**mexE Resistance-Nodulation-Cell Division (RND) multidrug efflux membrane fusion protein MexE, Pseudomonas aeruginosa**

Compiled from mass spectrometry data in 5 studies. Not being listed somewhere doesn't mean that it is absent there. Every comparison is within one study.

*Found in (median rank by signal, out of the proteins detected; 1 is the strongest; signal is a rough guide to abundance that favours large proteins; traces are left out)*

* cultured cells (Pseudomonas aeruginosa with Pseudomonas phage WCHPA-P1) [#1800 of 3400 (1 study)]

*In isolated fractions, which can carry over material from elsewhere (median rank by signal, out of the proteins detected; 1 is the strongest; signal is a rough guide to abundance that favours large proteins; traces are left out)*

* cultured cells, extracellular vesicles [#170 of 1800 (1 study)]

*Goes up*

* Pseudomonas aeruginosa clinical isolate LESB58 grown in cation-adjusted Mueller-Hinton broth | carbenicillin (4 h) vs untreated 4 h control | 2.3-fold (n=4)
* Pseudomonas aeruginosa cultured in LB medium to early stationary phase | oxaborole-resistant mutant 11 vs wild type | 1.8-fold (n=4)
* Pseudomonas aeruginosa UCBPP-PA14 cells in MOPS minimal medium | transition to carbon starvation (immediately after switch) vs 48 h nitrogen starvation | quantified only in Transition (n=4)
* Pseudomonas aeruginosa UCBPP-PA14 cells in MOPS minimal medium | nutrient-replete growth vs 48 h nitrogen starvation | quantified only in Nutrient replete (n=4)